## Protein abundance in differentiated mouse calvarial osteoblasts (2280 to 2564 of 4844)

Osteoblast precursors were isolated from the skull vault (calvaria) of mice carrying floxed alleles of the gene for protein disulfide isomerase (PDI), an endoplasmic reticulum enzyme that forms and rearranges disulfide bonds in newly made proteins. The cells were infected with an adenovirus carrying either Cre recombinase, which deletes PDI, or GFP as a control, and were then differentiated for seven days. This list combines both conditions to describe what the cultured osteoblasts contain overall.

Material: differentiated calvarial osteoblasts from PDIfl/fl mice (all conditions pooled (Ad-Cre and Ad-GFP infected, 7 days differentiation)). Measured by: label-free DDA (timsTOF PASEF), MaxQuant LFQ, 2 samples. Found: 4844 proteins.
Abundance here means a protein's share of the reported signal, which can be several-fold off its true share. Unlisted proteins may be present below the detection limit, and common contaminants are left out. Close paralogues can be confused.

| Rank | Gene | Protein name | Amount (ppm) |
| --- | --- | --- | --- |
| 2280 | Cdc42bpb | Serine/threonine-protein kinase MRCK beta | 59 |
| 2281 | Rsl1d1 | Ribosomal L1 domain-containing protein 1 | 59 |
| 2282 | Pmpcb | Mitochondrial-processing peptidase subunit beta | 59 |
| 2283 | Enpp5 | Ectonucleotide pyrophosphatase/phosphodiesterase family member 5 | 59 |
| 2284 | Nup62 | Nuclear pore glycoprotein p62 | 59 |
| 2285 | Ddx18 | ATP-dependent RNA helicase DDX18 | 59 |
| 2286 | Xrcc5 | X-ray repair cross-complementing protein 5 | 59 |
| 2287 | Xrn2 | 5'-3' exoribonuclease 2 | 59 |
| 2288 | Grn | Progranulin | 59 |
| 2289 | Dnajc25 | DnaJ homolog subfamily C member 25 | 59 |
| 2290 | Scamp2 | Secretory carrier-associated membrane protein 2 | 59 |
| 2291 | Hcfc1 | Host cell factor 1 | 59 |
| 2292 | Plpp3 | Phospholipid phosphatase 3 | 59 |
| 2293 | Fam3c | Protein FAM3C | 59 |
| 2294 | Psap | Prosaposin | 59 |
| 2295 | Tpmt | Thiopurine S-methyltransferase | 58 |
| 2296 | Enah | Protein enabled homolog | 58 |
| 2297 | Dpy19l1 | Protein C-mannosyl-transferase DPY19L1 | 58 |
| 2298 | Brix1 | Ribosome biogenesis protein BRX1 homolog | 58 |
| 2299 | Rps6ka3 | Ribosomal protein S6 kinase alpha-3 | 58 |
| 2300 | Tns3 | Tensin-3 | 58 |
| 2301 | Dab2ip | Disabled homolog 2-interacting protein | 58 |
| 2302 | Wipi2 | WD repeat domain phosphoinositide-interacting protein 2 | 58 |
| 2303 | Setd7 | Histone-lysine N-methyltransferase SETD7 | 58 |
| 2304 | Edf1 | Endothelial differentiation-related factor 1 | 58 |
| 2305 | Fkbp15 | FK506-binding protein 15 | 58 |
| 2306 | Noc3l | Nucleolar complex protein 3 homolog | 58 |
| 2307 | Mrps9 | Small ribosomal subunit protein uS9m | 58 |
| 2308 | Cmtm7 | CKLF-like MARVEL transmembrane domain-containing protein 7 | 58 |
| 2309 | Sf3b4 | Splicing factor 3B subunit 4 | 58 |
| 2310 | Gosr1 | Golgi SNAP receptor complex member 1 | 58 |
| 2311 | Gstz1 | Maleylacetoacetate isomerase | 58 |
| 2312 | Aldh4a1 | Delta-1-pyrroline-5-carboxylate dehydrogenase, mitochondrial | 58 |
| 2313 | Erlec1 | Endoplasmic reticulum lectin 1 | 58 |
| 2314 | Lipa | Lysosomal acid lipase/cholesteryl ester hydrolase | 58 |
| 2315 | Nme4 | Nucleoside diphosphate kinase, mitochondrial | 58 |
| 2316 | Ncoa5 | Nuclear receptor coactivator 5 | 58 |
| 2317 | Rab3gap2 | Rab3 GTPase-activating protein non-catalytic subunit | 58 |
| 2318 | Atp6v1d | V-type proton ATPase subunit D | 58 |
| 2319 | Ahcyl2 | Putative adenosylhomocysteinase 3 | 58 |
| 2320 | Vamp8 | Vesicle-associated membrane protein 8 | 57 |
| 2321 | Ppp6r1 | Serine/threonine-protein phosphatase 6 regulatory subunit 1 | 57 |
| 2322 | Sh3glb2 | Endophilin-B2 | 57 |
| 2323 | Yes1 | Tyrosine-protein kinase Yes | 57 |
| 2324 | Sncg | Gamma-synuclein | 57 |
| 2325 | Gclc | Glutamate--cysteine ligase catalytic subunit | 57 |
| 2326 | Gatd1 | Glutamine amidotransferase-like class 1 domain-containing protein 1 | 57 |
| 2327 | Mapk14 | Mitogen-activated protein kinase 14 | 57 |
| 2328 | Aco1 | Cytoplasmic aconitate hydratase | 57 |
| 2329 | Tmem120a | Transmembrane protein 120A | 57 |
| 2330 | Enoph1 | Enolase-phosphatase E1 | 57 |
| 2331 | Atp13a1 | Endoplasmic reticulum transmembrane helix translocase | 57 |
| 2332 | Stxbp1 | Syntaxin-binding protein 1 | 57 |
| 2333 | Hebp2 | Heme-binding protein 2 | 57 |
| 2334 | Gorasp1 | Golgi reassembly-stacking protein 1 | 57 |
| 2335 | Fxr2 | RNA-binding protein FXR2 | 57 |
| 2336 | Chchd2 | Coiled-coil-helix-coiled-coil-helix domain-containing protein 2 | 57 |
| 2337 | Mcrip1 | Mapk-regulated corepressor-interacting protein 1 | 57 |
| 2338 | Myo5a | Unconventional myosin-Va | 57 |
| 2339 | Fbxw8 | F-box/WD repeat-containing protein 8 | 57 |
| 2340 | Ca13 | Carbonic anhydrase 13 | 56 |
| 2341 | Pycr3 | Pyrroline-5-carboxylate reductase 3 | 56 |
| 2342 | Ddx46 | Probable ATP-dependent RNA helicase DDX46 | 56 |
| 2343 | Anapc2 | Anaphase-promoting complex subunit 2 | 56 |
| 2344 | Gid8 | Glucose-induced degradation protein 8 homolog | 56 |
| 2345 | Cog5 | Conserved oligomeric Golgi complex subunit 5 | 56 |
| 2346 | Ppp2r5e | Serine/threonine-protein phosphatase 2A 56 kDa regulatory subunit epsilon isoform | 56 |
| 2347 | Pxn | Paxillin | 56 |
| 2348 | Man2c1 | Alpha-mannosidase 2C1 | 56 |
| 2349 | Rpa3 | Replication protein A 14 kDa subunit | 56 |
| 2350 | Exoc4 | Exocyst complex component 4 | 56 |
| 2351 | Pdp1 | [Pyruvate dehydrogenase [acetyl-transferring]]-phosphatase 1, mitochondrial | 56 |
| 2352 | Abi1 | Abl interactor 1 | 56 |
| 2353 | Dpm1 | Dolichol-phosphate mannosyltransferase subunit 1 | 56 |
| 2354 | Vkorc1l1 | Vitamin K epoxide reductase complex subunit 1-like protein 1 | 56 |
| 2355 | Epb41l1 | Band 4.1-like protein 1 | 56 |
| 2356 | Rars2 | Probable arginine--tRNA ligase, mitochondrial | 56 |
| 2357 | Lin7c | Protein lin-7 homolog C | 56 |
| 2358 | Thyn1 | Thymocyte nuclear protein 1 | 56 |
| 2359 | Atxn2 | Ataxin-2 | 56 |
| 2360 | Cobll1 | Cordon-bleu protein-like 1 | 56 |
| 2361 | Wasf2 | Actin-binding protein WASF2 | 56 |
| 2362 | Plxdc2 | Plexin domain-containing protein 2 | 56 |
| 2363 | Naaa | N-acylethanolamine-hydrolyzing acid amidase | 56 |
| 2364 | Psmf1 | Proteasome inhibitor PI31 subunit | 56 |
| 2365 | Nudt9 | ADP-ribose pyrophosphatase, mitochondrial | 56 |
| 2366 | Obsl1 | Obscurin-like protein 1 | 55 |
| 2367 | Ppp2r5c | Serine/threonine-protein phosphatase 2A 56 kDa regulatory subunit gamma isoform | 55 |
| 2368 | Pdxk | Pyridoxal kinase | 55 |
| 2369 | Eri3 | ERI1 exoribonuclease 3 | 55 |
| 2370 | Tmed1 | Transmembrane emp24 domain-containing protein 1 | 55 |
| 2371 | Ccn3 | CCN family member 3 | 55 |
| 2372 | Casp8 | Caspase-8 | 55 |
| 2373 | Nfix | Nuclear factor 1 X-type | 55 |
| 2374 | Nasp | Nuclear autoantigenic sperm protein | 55 |
| 2375 | Bid | BH3-interacting domain death agonist | 55 |
| 2376 | Dhcr7 | 7-dehydrocholesterol reductase | 55 |
| 2377 | Exoc6b | Exocyst complex component 6B | 55 |
| 2378 | Pcca | Propionyl-CoA carboxylase alpha chain, mitochondrial | 55 |
| 2379 | Mrps35 | Small ribosomal subunit protein mS35 | 55 |
| 2380 | Rab3gap1 | Rab3 GTPase-activating protein catalytic subunit | 55 |
| 2381 | Mtx2 | Metaxin-2 | 55 |
| 2382 | Vps35l | VPS35 endosomal protein-sorting factor-like | 55 |
| 2383 | Micall2 | MICAL-like protein 2 | 55 |
| 2384 | Unc45a | Protein unc-45 homolog A | 55 |
| 2385 | Wdr18 | WD repeat-containing protein 18 | 55 |
| 2386 | Acyp2 | Acylphosphatase-2 | 55 |
| 2387 | Naa50 | N-alpha-acetyltransferase 50 | 55 |
| 2388 | Cst3 | Cystatin-C | 55 |
| 2389 | Rab8b | Ras-related protein Rab-8B | 55 |
| 2390 | Rock1 | Rho-associated protein kinase 1 | 55 |
| 2391 | Tmem41b | Transmembrane protein 41B | 55 |
| 2392 | Rdh14 | Retinol dehydrogenase 14 | 54 |
| 2393 | Eif2b2 | Translation initiation factor eIF2B subunit beta | 54 |
| 2394 | Specc1l | Cytospin-A | 54 |
| 2395 | Pdk3 | [Pyruvate dehydrogenase (acetyl-transferring)] kinase isozyme 3, mitochondrial | 54 |
| 2396 | Cdv3 | Protein CDV3 | 54 |
| 2397 | Mical1 | [F-actin]-monooxygenase MICAL1 | 54 |
| 2398 | Tcerg1 | Transcription elongation regulator 1 | 54 |
| 2399 | Mvd | Diphosphomevalonate decarboxylase | 54 |
| 2400 | Hspbp1 | Hsp70-binding protein 1 | 54 |
| 2401 | Oga | Protein O-GlcNAcase | 54 |
| 2402 | Nek9 | Serine/threonine-protein kinase Nek9 | 54 |
| 2403 | Galm | Galactose mutarotase | 54 |
| 2404 | Kctd5 | BTB/POZ domain-containing protein KCTD5 | 54 |
| 2405 | Usp47 | Ubiquitin carboxyl-terminal hydrolase 47 | 54 |
| 2406 | Plekho2 | Pleckstrin homology domain-containing family O member 2 | 54 |
| 2407 | Mea1 | Male-enhanced antigen 1 | 54 |
| 2408 | Pak1 | Serine/threonine-protein kinase PAK 1 | 54 |
| 2409 | Hsd17b7 | 3-keto-steroid reductase/17-beta-hydroxysteroid dehydrogenase 7 | 54 |
| 2410 | Ube3a | Ubiquitin-protein ligase E3A | 54 |
| 2411 | Mov10 | Putative helicase MOV-10 | 54 |
| 2412 | Atad1 | Outer mitochondrial transmembrane helix translocase | 54 |
| 2413 | Ptx3 | Pentraxin-related protein PTX3 | 54 |
| 2414 | Kif3b | Kinesin-like protein KIF3B | 53 |
| 2415 | Sord | Sorbitol dehydrogenase | 53 |
| 2416 | Lemd2 | LEM domain-containing protein 2 | 53 |
| 2417 | Itm2b | Integral membrane protein 2B | 53 |
| 2418 | Fahd1 | Oxaloacetate tautomerase FAHD1, mitochondrial | 53 |
| 2419 | Ap1s1 | AP-1 complex subunit sigma-1A | 53 |
| 2420 | Cul5 | Cullin-5 | 53 |
| 2421 | Scyl2 | SCY1-like protein 2 | 53 |
| 2422 | Mfge8 | Lactadherin | 53 |
| 2423 | Asap1 | Arf-GAP with SH3 domain, ANK repeat and PH domain-containing protein 1 | 53 |
| 2424 | Pmvk | Phosphomevalonate kinase | 53 |
| 2425 | Exosc4 | Exosome complex component RRP41 | 53 |
| 2426 | Nln | Neurolysin, mitochondrial | 53 |
| 2427 | Dennd10 | DENN domain-containing protein 10 | 53 |
| 2428 | Ndrg3 | Protein NDRG3 | 53 |
| 2429 | Srp19 | Signal recognition particle 19 kDa protein | 53 |
| 2430 | Itsn1 | Intersectin-1 | 53 |
| 2431 | Ankzf1 | tRNA endonuclease ANKZF1 | 53 |
| 2432 | Irgq | Immunity-related GTPase family Q protein | 53 |
| 2433 | Pgpep1 | Pyroglutamyl-peptidase 1 | 53 |
| 2434 | Arfgap2 | ADP-ribosylation factor GTPase-activating protein 2 | 53 |
| 2435 | Plin4 | Perilipin-4 | 53 |
| 2436 | Nudcd3 | NudC domain-containing protein 3 | 53 |
| 2437 | Ccdc6 | Coiled-coil domain-containing protein 6 | 53 |
| 2438 | Coasy | Bifunctional coenzyme A synthase | 53 |
| 2439 | Ubr1 | E3 ubiquitin-protein ligase UBR1 | 53 |
| 2440 | Cirbp | Cold-inducible RNA-binding protein | 53 |
| 2441 | Ndrg1 | Protein NDRG1 | 52 |
| 2442 | Cryzl1 | Quinone oxidoreductase-like protein 1 | 52 |
| 2443 | Xrcc6 | X-ray repair cross-complementing protein 6 | 52 |
| 2444 | Fuca2 | Plasma alpha-L-fucosidase | 52 |
| 2445 | Spp1 | Osteopontin | 52 |
| 2446 | Cacna2d1 | Voltage-dependent calcium channel subunit alpha-2/delta-1 | 52 |
| 2447 | RO60 | RNA-binding protein Ro60 | 52 |
| 2448 | Slc29a1 | Equilibrative nucleoside transporter 1 | 52 |
| 2449 | Cpt1a | Carnitine O-palmitoyltransferase 1, liver isoform | 52 |
| 2450 | Slc27a3 | Long-chain fatty acid transport protein 3 | 52 |
| 2451 | Tmx2 | Thioredoxin-related transmembrane protein 2 | 52 |
| 2452 | Ampd2 | AMP deaminase 2 | 52 |
| 2453 | Hdgfl2 | Hepatoma-derived growth factor-related protein 2 | 52 |
| 2454 | Nup58 | Nucleoporin p58/p45 | 52 |
| 2455 | Tbcc | Tubulin-specific chaperone C | 52 |
| 2456 | Osgep | tRNA N6-adenosine threonylcarbamoyltransferase | 52 |
| 2457 | Parp1 | Poly [ADP-ribose] polymerase 1 | 52 |
| 2458 | Usp15 | Ubiquitin carboxyl-terminal hydrolase 15 | 52 |
| 2459 | Tspan6 | Tetraspanin-6 | 52 |
| 2460 | Agk | Acylglycerol kinase, mitochondrial | 52 |
| 2461 | Arhgef2 | Rho guanine nucleotide exchange factor 2 | 52 |
| 2462 | Fundc2 | FUN14 domain-containing protein 2 | 52 |
| 2463 | Mrps18b | Small ribosomal subunit protein mS40 | 51 |
| 2464 | Fau | Ubiquitin-like FUBI-ribosomal protein eS30 fusion protein | 51 |
| 2465 | Ppp4c | Serine/threonine-protein phosphatase 4 catalytic subunit | 51 |
| 2466 | Add1 | Alpha-adducin | 51 |
| 2467 | Ptgs1 | Prostaglandin G/H synthase 1 | 51 |
| 2468 | Ssbp1 | Single-stranded DNA-binding protein, mitochondrial | 51 |
| 2469 | Zfr | Zinc finger RNA-binding protein | 51 |
| 2470 | Cog2 | Conserved oligomeric Golgi complex subunit 2 | 51 |
| 2471 | Ube4b | Ubiquitin conjugation factor E4 B | 51 |
| 2472 | Ankrd17 | Ankyrin repeat domain-containing protein 17 | 51 |
| 2473 | Mms19 | MMS19 nucleotide excision repair protein homolog | 51 |
| 2474 | Vcpip1 | Deubiquitinating protein VCPIP1 | 51 |
| 2475 | Trip12 | E3 ubiquitin-protein ligase TRIP12 | 51 |
| 2476 | Grcc10 | Protein C10 | 51 |
| 2477 | Sltm | SAFB-like transcription modulator | 51 |
| 2478 | Nlrx1 | NLR family member X1 | 51 |
| 2479 | Map4k5 | Mitogen-activated protein kinase kinase kinase kinase 5 | 51 |
| 2480 | Ikbkg | NF-kappa-B essential modulator | 51 |
| 2481 | Tmem14c | Transmembrane protein 14C | 51 |
| 2482 | Sccpdh | Saccharopine dehydrogenase-like oxidoreductase | 51 |
| 2483 | Amdhd2 | N-acetylglucosamine-6-phosphate deacetylase | 51 |
| 2484 | Tigd5 | Tigger transposable element derived 5 | 51 |
| 2485 | Eps8l2 | Epidermal growth factor receptor kinase substrate 8-like protein 2 | 51 |
| 2486 | Smc2 | Structural maintenance of chromosomes protein 2 | 51 |
| 2487 | Dus3l | tRNA-dihydrouridine(47) synthase [NAD(P)(+)]-like | 51 |
| 2488 | Stx8 | Syntaxin-8 | 50 |
| 2489 | Pigk | GPI-anchor transamidase | 50 |
| 2490 | Zdhhc20 | Palmitoyltransferase ZDHHC20 | 50 |
| 2491 | Prnp | Major prion protein | 50 |
| 2492 | Marchf5 | E3 ubiquitin-protein ligase MARCHF5 | 50 |
| 2493 | Nt5c3b | 7-methylguanosine phosphate-specific 5'-nucleotidase | 50 |
| 2494 | Ado | 2-aminoethanethiol dioxygenase | 50 |
| 2495 | Preb | Guanine nucleotide-exchange factor SEC12 | 50 |
| 2496 | Msmo1 | Methylsterol monooxygenase 1 | 50 |
| 2497 | Itpr3 | Inositol 1,4,5-trisphosphate-gated calcium channel ITPR3 | 50 |
| 2498 | Cdk5rap3 | CDK5 regulatory subunit-associated protein 3 | 50 |
| 2499 | Vps13a | Intermembrane lipid transfer protein VPS13A | 50 |
| 2500 | Maob | Amine oxidase [flavin-containing] B | 50 |
| 2501 | Cask | Peripheral plasma membrane protein CASK | 50 |
| 2502 | Armc10 | Armadillo repeat-containing protein 10 | 50 |
| 2503 | Pgam5 | Serine/threonine-protein phosphatase PGAM5, mitochondrial | 50 |
| 2504 | Zc3h15 | Zinc finger CCCH domain-containing protein 15 | 50 |
| 2505 | Rab2b | Ras-related protein Rab-2B | 50 |
| 2506 | Npm3 | Nucleoplasmin-3 | 50 |
| 2507 | Myo1e | Unconventional myosin-Ie | 50 |
| 2508 | Apmap | Adipocyte plasma membrane-associated protein | 50 |
| 2509 | Bag2 | BAG family molecular chaperone regulator 2 | 50 |
| 2510 | Nubp1 | Cytosolic Fe-S cluster assembly factor NUBP1 | 50 |
| 2511 | Pter | N-acetyltaurine hydrolase | 50 |
| 2512 | Smc3 | Structural maintenance of chromosomes protein 3 | 50 |
| 2513 | Pacsin3 | Protein kinase C and casein kinase II substrate protein 3 | 50 |
| 2514 | Bola1 | BolA-like protein 1 | 50 |
| 2515 | Znf354c/Zscan21/Zfp62 | Zinc finger protein 354C | 50 |
| 2516 | Sgcb | Beta-sarcoglycan | 50 |
| 2517 | Mrpl21 | Large ribosomal subunit protein bL21m | 49 |
| 2518 | Gbp2 | Guanylate-binding protein 2 | 49 |
| 2519 | Dysf | Dysferlin | 49 |
| 2520 | Runx2 | Runt-related transcription factor 2 | 49 |
| 2521 | Xpo7 | Exportin-7 | 49 |
| 2522 | Srrm2 | Serine/arginine repetitive matrix protein 2 | 49 |
| 2523 | Dctn5 | Dynactin subunit 5 | 49 |
| 2524 | Mapk9 | Mitogen-activated protein kinase 9 | 49 |
| 2525 | Nab2 | NGFI-A-binding protein 2 | 49 |
| 2526 | Crlf3 | Cytokine receptor-like factor 3 | 49 |
| 2527 | Scaf4 | SR-related and CTD-associated factor 4 | 49 |
| 2528 | Atg4b | Cysteine protease ATG4B | 49 |
| 2529 | Ston1 | Stonin-1 | 49 |
| 2530 | Tmem115 | Transmembrane protein 115 | 49 |
| 2531 | Hspg2 | Basement membrane-specific heparan sulfate proteoglycan core protein | 49 |
| 2532 | Lclat1 | Lysocardiolipin acyltransferase 1 | 49 |
| 2533 | Mospd2 | Motile sperm domain-containing protein 2 | 49 |
| 2534 | Trappc1 | Trafficking protein particle complex subunit 1 | 49 |
| 2535 | Chmp2a | Charged multivesicular body protein 2a | 49 |
| 2536 | Phldb1 | Pleckstrin homology-like domain family B member 1 | 49 |
| 2537 | Pts | 6-pyruvoyl tetrahydrobiopterin synthase | 49 |
| 2538 | Ube2a | Ubiquitin-conjugating enzyme E2 A | 49 |
| 2539 | Eif4g3 | Eukaryotic translation initiation factor 4 gamma 3 | 49 |
| 2540 | Rab12 | Ras-related protein Rab-12 | 49 |
| 2541 | Mrps11 | Small ribosomal subunit protein uS11m | 49 |
| 2542 | Fmod | Fibromodulin | 49 |
| 2543 | Rab11fip5 | Rab11 family-interacting protein 5 | 49 |
| 2544 | Cdc5l | Cell division cycle 5-like protein | 48 |
| 2545 | Ripk1 | Receptor-interacting serine/threonine-protein kinase 1 | 48 |
| 2546 | Cpne2 | Copine-2 | 48 |
| 2547 | Gpaa1 | GPI-anchor transamidase component GPAA1 | 48 |
| 2548 | Cog7 | Conserved oligomeric Golgi complex subunit 7 | 48 |
| 2549 | Syvn1 | E3 ubiquitin-protein ligase synoviolin | 48 |
| 2550 | Dnajb1 | DnaJ homolog subfamily B member 1 | 48 |
| 2551 | Dguok | Deoxyguanosine kinase, mitochondrial | 48 |
| 2552 | Bnip1 | Vesicle transport protein SEC20 | 48 |
| 2553 | Dkk3 | Dickkopf-related protein 3 | 48 |
| 2554 | Smim1 | Small integral membrane protein 1 | 48 |
| 2555 | Sptlc1 | Serine palmitoyltransferase 1 | 48 |
| 2556 | Osmr | Oncostatin-M-specific receptor subunit beta | 48 |
| 2557 | Faf1 | FAS-associated factor 1 | 48 |
| 2558 | Thbs2 | Thrombospondin-2 | 48 |
| 2559 | Cops7b | COP9 signalosome complex subunit 7b | 48 |
| 2560 | Carmil1 | F-actin-uncapping protein LRRC16A | 48 |
| 2561 | Nup133 | Nuclear pore complex protein Nup133 | 48 |
| 2562 | Tubb3 | Tubulin beta-3 chain | 48 |
| 2563 | Ano6 | Anoctamin-6 | 48 |
| 2564 | Ergic3 | Endoplasmic reticulum-Golgi intermediate compartment protein 3 | 48 |